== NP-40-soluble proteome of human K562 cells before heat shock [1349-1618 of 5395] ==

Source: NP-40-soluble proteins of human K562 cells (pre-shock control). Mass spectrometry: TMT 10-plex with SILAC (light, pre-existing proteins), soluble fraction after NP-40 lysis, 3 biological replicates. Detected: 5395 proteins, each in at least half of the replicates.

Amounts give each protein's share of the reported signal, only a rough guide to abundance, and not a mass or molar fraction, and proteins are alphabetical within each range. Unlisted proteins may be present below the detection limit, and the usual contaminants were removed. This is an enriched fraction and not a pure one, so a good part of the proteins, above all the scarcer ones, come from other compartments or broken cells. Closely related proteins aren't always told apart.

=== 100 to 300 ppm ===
gene	description	annotated_in
AARS2	Alanine--tRNA ligase, mitochondrial	mitochondrion
ABCB7	ATP-binding cassette sub-family B member 7, mitochondrial	
ABCD3	ATP-binding cassette sub-family D member 3	peroxisome
ABHD16A	Phosphatidylserine lipase ABHD16A	membrane
ACSL1	Long-chain-fatty-acid--CoA ligase 1	mitochondrion and peroxisome
ACSS2	Acetyl-coenzyme A synthetase, cytoplasmic	cytoplasm and cytosol
AFG2A	ATPase family gene 2 protein homolog A	cytoplasm and mitochondrion
AHCYL1	S-adenosylhomocysteine hydrolase-like protein 1	endoplasmic reticulum and cytoplasm
AIP	AH receptor-interacting protein	cytoplasm
ALDH16A1	Aldehyde dehydrogenase family 16 member A1	
ALDH4A1	Delta-1-pyrroline-5-carboxylate dehydrogenase, mitochondrial	mitochondrion
ALDH5A1	Succinate-semialdehyde dehydrogenase, mitochondrial	
ARID3A	AT-rich interactive domain-containing protein 3A	nucleus and cytoplasm
ARIH1	E3 ubiquitin-protein ligase ARIH1	cytoplasm and nucleus
ATL2	Atlastin-2	endoplasmic reticulum
ATP5PO	ATP synthase peripheral stalk subunit OSCP, mitochondrial	mitochondrion
ATP6V0D1	V-type proton ATPase subunit d 1	
BLVRA	Biliverdin reductase A	cytoplasm and cytosol
BPNT1	3'(2'),5'-bisphosphate nucleotidase 1	
BUD31	Protein BUD31 homolog	nucleus
C11orf98	Uncharacterized protein C11orf98	
CBFA2T3	Protein CBFA2T3	nucleus and nucleolus
CBX3	Chromobox protein homolog 3	nucleus
CC2D1A	Coiled-coil and C2 domain-containing protein 1A	cytoplasm and nucleus
CC2D1B	Coiled-coil and C2 domain-containing protein 1B	nucleus
CCDC9	Coiled-coil domain-containing protein 9	
CDK2	Cyclin-dependent kinase 2	
CDKN2AIP	CDKN2A-interacting protein	nucleus and nucleoplasm
CERT1	Ceramide transfer protein	cytoplasm and Golgi
CHML	Rab proteins geranylgeranyltransferase component A 2	cytoplasm and cytosol
CISD2	CDGSH iron-sulfur domain-containing protein 2	endoplasmic reticulum and mitochondrion
CLCC1	Chloride channel CLIC-like protein 1	endoplasmic reticulum
CLIC4	Chloride intracellular channel protein 4	cytoplasm and cytoskeleton
CLTA	Clathrin light chain A	
CNOT10	CCR4-NOT transcription complex subunit 10	cytoplasm and nucleus
CNOT3	CCR4-NOT transcription complex subunit 3	
CORO7	Coronin	
CPNE1	Copine-1	
CPSF2	Cleavage and polyadenylation specificity factor subunit 2	nucleus
CPSF3	Cleavage and polyadenylation specificity factor subunit 3	nucleus
CPT1A	Carnitine O-palmitoyltransferase 1, liver isoform	mitochondrion
CTSD	Cathepsin D	lysosome and melanosome
CUX1	Homeobox protein cut-like 1	nucleus
CYB5R3	NADH-cytochrome b5 reductase 3	endoplasmic reticulum and mitochondrion
CYRIB	CYFIP-related Rac1 interactor B	membrane and mitochondrion
DAZAP1	DAZ-associated protein 1	
DDX20	Probable ATP-dependent RNA helicase DDX20	cytoplasm and nucleus
DDX39A	ATP-dependent RNA helicase DDX39A	nucleus and cytoplasm
DFFA	DNA fragmentation factor subunit alpha	cytoplasm
DHCR24	Delta(24)-sterol reductase	endoplasmic reticulum and Golgi
DHX38	Pre-mRNA-splicing factor ATP-dependent RNA helicase PRP16	nucleus
DNAJB12	DnaJ (Hsp40) homolog, subfamily B, member 12, isoform CRA_c	
DNAJC3	DnaJ homolog subfamily C member 3	endoplasmic reticulum
DPF2	Zinc finger protein ubi-d4	nucleus and cytoplasm
DPM1	Dolichol-phosphate mannosyltransferase subunit 1	
DRG2	Developmentally-regulated GTP-binding protein 2	
DUS3L	tRNA-dihydrouridine(47) synthase [NAD(P)(+)]-like	
ECI2	Enoyl-CoA delta isomerase 2, mitochondrial	
EEF1A2	Elongation factor 1-alpha 2	endoplasmic reticulum
EEF1E1	Eukaryotic translation elongation factor 1 epsilon-1	cytoplasm and cytosol
EEF2K	Eukaryotic elongation factor 2 kinase	
EFL1	Elongation factor-like GTPase 1	
EIF2B2	Translation initiation factor eIF2B subunit beta	cytoplasm and cytosol
EIF2B5	Translation initiation factor eIF2B subunit epsilon	cytoplasm and cytosol
EIF3K	Eukaryotic translation initiation factor 3 subunit K	
EIF4A2	Eukaryotic initiation factor 4A-II	
EIF6	Eukaryotic translation initiation factor 6	cytoplasm and nucleus
EMC2	ER membrane protein complex subunit 2	endoplasmic reticulum
EMD	Emerin	nucleus
EML3	Echinoderm microtubule associated protein like 3, isoform CRA_e	
ENO3	Beta-enolase	cytoplasm
ERLIN2	Erlin-2	
EXOC5	Exocyst complex component 5	
EXOC8	Exocyst complex component 8	cytoplasm and perinuclear region
EXOSC8	Exosome complex component RRP43	cytoplasm and nucleus
EXOSC9	Exosome complex component RRP45	cytoplasm and nucleus
FAH	Fumarylacetoacetase	
FAM50A	Protein FAM50A	nucleus
FANCD2	Fanconi anemia group D2 protein	nucleus
FDFT1	Squalene synthase	endoplasmic reticulum
FECH	Ferrochelatase, mitochondrial	mitochondrion
FKBP15	FK506-binding protein 15	
FOXK1	Forkhead box protein K1	nucleus and cytoplasm
GABARAPL2	Gamma-aminobutyric acid receptor-associated protein-like 2	cytoplasmic vesicle and autophagosome
GAK	Cyclin-G-associated kinase	cytoplasm and perinuclear region
GALE	UDP-glucose 4-epimerase	
GBF1	Golgi-specific brefeldin A-resistance guanine nucleotide exchange factor 1	Golgi and endoplasmic reticulum
GGCT	Gamma-glutamylcyclotransferase	
GLMN	Glomulin	
GLO1	Lactoylglutathione lyase	
GOLGA4	Golgin subfamily A member 4	
GUSB	Beta-glucuronidase	lysosome
HECTD1	E3 ubiquitin-protein ligase HECTD1	
HERC1	Probable E3 ubiquitin-protein ligase HERC1	membrane and cytoplasm
HERC2	E3 ubiquitin-protein ligase HERC2	cytoplasm and cytoskeleton
HIP1	Huntingtin-interacting protein 1	cytoplasm and nucleus
HNRNPH2	Heterogeneous nuclear ribonucleoprotein H2	nucleus and nucleoplasm
HNRNPLL	Heterogeneous nuclear ribonucleoprotein L-like	
HPRT1	Hypoxanthine-guanine phosphoribosyltransferase	cytoplasm
HSDL2	Hydroxysteroid dehydrogenase-like protein 2	peroxisome and mitochondrion
HSPBP1	Hsp70-binding protein 1	
IDH3G	Isocitrate dehydrogenase	
ILKAP	Integrin-linked kinase-associated serine/threonine phosphatase 2C	cytoplasm
IQGAP2	Ras GTPase-activating-like protein IQGAP2	
IST1	IST1 homolog	cytoplasmic vesicle and cytoplasm
ISY1	Pre-mRNA-splicing factor ISY1 homolog	nucleus
KIDINS220	Kinase D-interacting substrate of 220 kDa	membrane and late endosome
KIF14	Kinesin-like protein KIF14	nucleus and cytoplasm
KIFBP	KIF-binding protein	cytoplasm and cytoskeleton
KPNA4	Importin subunit alpha-3	cytoplasm and nucleus
LARP4	La-related protein 4	cytoplasm and stress granule
LMAN2	Vesicular integral-membrane protein VIP36	endoplasmic reticulum and Golgi
LRPAP1	Alpha-2-macroglobulin receptor-associated protein	rough endoplasmic reticulum lumen and endoplasmic reticulum
LSM12	Protein LSM12	cytoplasm
LSS	Lanosterol synthase	endoplasmic reticulum
LUZP1	Leucine zipper protein 1	cytoplasm and cytoskeleton
LYPLAL1	Lysophospholipase-like protein 1	cytoplasm and cytosol
MAGEB2	Melanoma-associated antigen B2	
MAP1S	Microtubule-associated protein 1S	nucleus and cytoplasm
MAT2B	Methionine adenosyltransferase 2 subunit beta	
MCMBP	Mini-chromosome maintenance complex-binding protein	nucleus
MESD	LRP chaperone MESD	endoplasmic reticulum
METTL13	eEF1A lysine and N-terminal methyltransferase	cytoplasm and nucleus
MICALL2	MICAL-like protein 2	cell membrane and cell junction
MLEC	Malectin	endoplasmic reticulum
MRPL39	Large ribosomal subunit protein mL39	mitochondrion
MRPS2	Small ribosomal subunit protein uS2m	mitochondrion
MRPS26	Small ribosomal subunit protein mS26	mitochondrion
MRPS31	Small ribosomal subunit protein mS31	mitochondrion
MSH3	DNA mismatch repair protein Msh3	
MTIF2	Translation initiation factor IF-2, mitochondrial	mitochondrion
MTPN	Myotrophin	cytoplasm and nucleus
MYDGF	Myeloid-derived growth factor	secreted and endoplasmic reticulum
NADK2	NAD kinase 2, mitochondrial	mitochondrion
NAPG	Gamma-soluble NSF attachment protein	membrane and Golgi
NCDN	Neurochondrin	cytoplasm and cytosol
NCKAP1	Nck-associated protein 1	cell membrane and cell projection
NDUFA9	NADH dehydrogenase [ubiquinone] 1 alpha subcomplex subunit 9, mitochondrial	mitochondrion
NGLY1	Peptide-N(4)-(N-acetyl-beta-glucosaminyl)asparagine amidase	cytoplasm
NLE1	Notchless protein homolog 1	nucleus and nucleolus
NMD3	60S ribosomal export protein NMD3	
NQO2	Ribosyldihydronicotinamide dehydrogenase [quinone]	cytoplasm
NSUN5	28S rRNA (cytosine-C(5))-methyltransferase	nucleus and nucleolus
NUCKS1	Nuclear ubiquitous casein and cyclin-dependent kinase substrate 1	nucleus and chromosome
NUDT5	ADP-sugar pyrophosphatase	
NUP188	Nucleoporin NUP188	nucleus and nuclear pore complex
NUP37	Nucleoporin Nup37	chromosome and centromere
NUP62	Nuclear pore glycoprotein p62	
ORC2	Origin recognition complex subunit 2	nucleus
PAFAH1B3	Platelet-activating factor acetylhydrolase IB subunit alpha1	cytoplasm
PAPSS1	Bifunctional 3'-phosphoadenosine 5'-phosphosulfate synthase 1	
PARN	Poly(A)-specific ribonuclease PARN	nucleus and cytoplasm
PCBP2	Poly(rC)-binding protein 2	
PCYT1A	Choline-phosphate cytidylyltransferase A	
PES1	Pescadillo homolog	
PEX19	Peroxisomal biogenesis factor 19	cytoplasm and peroxisome
PHPT1	14 kDa phosphohistidine phosphatase	cytoplasm
PLD6	Mitochondrial cardiolipin hydrolase	mitochondrion and Golgi
PLOD1	Procollagen-lysine,2-oxoglutarate 5-dioxygenase 1	rough endoplasmic reticulum membrane
PLRG1	Pleiotropic regulator 1	nucleus
POLR3E	DNA-directed RNA polymerase III subunit RPC5	
PPIL1	Peptidyl-prolyl cis-trans isomerase-like 1	nucleus
PPM1B	Protein phosphatase 1B	cytoplasm and cytosol
PPM1F	Protein phosphatase 1F	
PPME1	Protein phosphatase methylesterase 1	
PPP1CC	Serine/threonine-protein phosphatase	
PPP1R7	Protein phosphatase 1 regulatory subunit 7	nucleus
PPP2R2A	Serine/threonine-protein phosphatase 2A 55 kDa regulatory subunit B alpha isoform	
PRDX5	Peroxiredoxin-5, mitochondrial	mitochondrion and cytoplasm
PRKAG1	5'-AMP-activated protein kinase subunit gamma-1	
PRKAR1A	cAMP-dependent protein kinase type I-alpha regulatory subunit	cell membrane
PSMD4	26S proteasome non-ATPase regulatory subunit 4	
PSME4	Proteasome activator complex subunit 4	cytoplasm and cytosol
PSMG2	Proteasome assembly chaperone 2	
PUM1	Pumilio homolog 1	cytoplasm and p-body
RAB2A	Ras-related protein Rab-2A	endoplasmic reticulum and melanosome
RAB35	Ras-related protein Rab-35	cell membrane and membrane
RABEP1	Rab GTPase-binding effector protein 1	cytoplasm and early endosome
RAP1GDS1	Rap1 GTPase-GDP dissociation stimulator 1	cytoplasm and cytosol
RBM12B	RNA-binding protein 12B	
RBM15	Putative RNA-binding protein 15	
RBM22	Pre-mRNA-splicing factor RBM22	nucleus and cytoplasm
RBM27	RNA-binding protein 27	cytoplasm and nucleus
RCC1L	RCC1-like G exchanging factor-like protein	mitochondrion
RCOR1	REST corepressor 1	nucleus
RIOK1	Serine/threonine-protein kinase RIO1	cytoplasm and cytosol
RNF20	E3 ubiquitin-protein ligase BRE1A	nucleus
ROCK1	Rho-associated protein kinase 1	cytoplasm and cytoskeleton
RPIA	Ribose-5-phosphate isomerase	
RPL19	Ribosomal protein L19	
RPL21	Large ribosomal subunit protein eL21	cytoplasm and cytosol
RPL35	Large ribosomal subunit protein uL29	cytoplasm
RPL36A	60S ribosomal protein L36a	
RPS14	Small ribosomal subunit protein uS11	cytoplasm and nucleus
RPS19	Small ribosomal subunit protein eS19	cytoplasm and nucleus
RPS21	Small ribosomal subunit protein eS21	cytoplasm and cytosol
RPUSD2	Pseudouridylate synthase RPUSD2	
SAR1A	Small COPII coat GTPase SAR1A	endoplasmic reticulum and Golgi
SCAMP2	Secretory carrier-associated membrane protein 2	Golgi and recycling endosome membrane
SCFD2	Sec1 family domain-containing protein 2	
SCYL1	N-terminal kinase-like protein	cytoplasm and cytoskeleton
SDAD1	Protein SDA1 homolog	
SEC16A	Protein transport protein Sec16A	
SEC23B	Protein transport protein Sec23B	cytoplasmic vesicle and copii-coated vesicle membrane
SEC61A1	Protein transport protein Sec61 subunit alpha isoform 1	
SEC62	Translocation protein SEC62	
SEC63	Translocation protein SEC63 homolog	endoplasmic reticulum
SEH1L	Nucleoporin SEH1	chromosome and centromere
SH3GLB1	Endophilin-B1	cytoplasm and Golgi
SIN3A	Paired amphipathic helix protein Sin3a	nucleus and nucleolus
SIRT1	NAD-dependent protein deacetylase sirtuin-1	nucleus and pml body
SLC25A12	Electrogenic aspartate/glutamate antiporter SLC25A12, mitochondrial	mitochondrion
SLC25A21	Mitochondrial 2-oxodicarboxylate carrier	mitochondrion
SLMAP	Sarcolemmal membrane-associated protein	cell membrane and sarcolemma
SMPD4	Sphingomyelin phosphodiesterase 4	endoplasmic reticulum and Golgi
SNRPB	Small nuclear ribonucleoprotein-associated proteins B and B'	
SNRPB2	U2 small nuclear ribonucleoprotein B''	nucleus
SNU13	NHP2-like protein 1	nucleus and nucleolus
SORD	Sorbitol dehydrogenase	mitochondrion and cell projection
SPAST	Spastin	membrane and endoplasmic reticulum
SPTLC2	Serine palmitoyltransferase 2	endoplasmic reticulum
SRPK1	SRSF protein kinase 1	cytoplasm and nucleus
SRSF11	Serine/arginine-rich splicing factor 11	nucleus
SRSF9	Serine/arginine-rich splicing factor 9	nucleus
STAT5A	Signal transducer and activator of transcription	
STIM1	STIM1L	
STX5	Syntaxin-5	endoplasmic reticulum and Golgi
STXBP3	Syntaxin-binding protein 3	cytoplasm and cytosol
TAOK3	Serine/threonine-protein kinase TAO3	cytoplasm and cell membrane
TBCD	Tubulin-specific chaperone D	
TBL3	Transducin beta-like protein 3	nucleus and nucleolus
TCEB3	Transcription elongation factor B (SIII), polypeptide 3 (110kDa, elongin A), isoform CRA_a	
TFIP11	Tuftelin-interacting protein 11	cytoplasm and nucleus
THYN1	Thymocyte nuclear protein 1	nucleus
TMED10	Transmembrane emp24 domain-containing protein 10	endoplasmic reticulum and Golgi
TMED2	Transmembrane emp24 domain-containing protein 2	cytoplasmic vesicle membrane and cytoplasmic vesicle
TMEM33	Transmembrane protein 33	endoplasmic reticulum and melanosome
TNKS1BP1	182 kDa tankyrase-1-binding protein	nucleus and cytoplasm
TPD52L2	Tumor protein D54	
TRIP13	Pachytene checkpoint protein 2 homolog	
TRMT1L	tRNA (guanine(27)-N(2))-dimethyltransferase	nucleus and nucleolus
TRMT2A	tRNA (uracil-5-)-methyltransferase homolog A	
TRMT6	tRNA (adenine(58)-N(1))-methyltransferase non-catalytic subunit TRM6	nucleus
TTC4	Tetratricopeptide repeat protein 4	nucleus and nucleoplasm
TTK	Dual specificity protein kinase TTK	
TUBB4B	Tubulin beta-4B chain	cytoplasm and cytoskeleton
UBE4B	Ubiquitin conjugation factor E4 B	cytoplasm and nucleus
UBL4A	Ubiquitin-like protein 4A	cytoplasm and cytosol
UBXN1	UBX domain-containing protein 1	
UBXN7	UBX domain-containing protein 7	nucleus
UFD1	Ubiquitin recognition factor in ER-associated degradation protein 1	nucleus and cytoplasm
UGDH	UDP-glucose 6-dehydrogenase	
UTP14A	U3 small nucleolar RNA-associated protein 14 homolog A	nucleus and nucleolus
VAMP7	Vesicle-associated membrane protein 7	cytoplasmic vesicle and secretory vesicle membrane
VAT1	Synaptic vesicle membrane protein VAT-1 homolog	cytoplasm and mitochondrion
VBP1	Prefoldin subunit 3	cytoplasm and nucleus
VIRMA	Protein virilizer homolog	nucleus and nucleoplasm
VPS26A	Vacuolar protein sorting-associated protein 26A	cytoplasm and endosome membrane
VPS4A	Vacuolar protein sorting-associated protein 4A	late endosome membrane and midbody
VPS51	Vacuolar protein sorting-associated protein 51 homolog	Golgi and recycling endosome
WAPL	Wings apart-like protein homolog	nucleus and chromosome
WBP11	WW domain-binding protein 11	nucleus and cytoplasm
WDR12	Ribosome biogenesis protein WDR12	nucleus and nucleolus
WDR36	WD repeat-containing protein 36	nucleus and nucleolus
XPOT	Exportin-T	nucleus and cytoplasm
YARS2	Tyrosine--tRNA ligase, mitochondrial	mitochondrion
YWHAB	14-3-3 protein beta/alpha	cytoplasm and melanosome
YY1	Transcriptional repressor protein YY1	nucleus
ZC3HC1	Nuclear-interacting partner of ALK	
ZMPSTE24	CAAX prenyl protease 1 homolog	endoplasmic reticulum and nucleus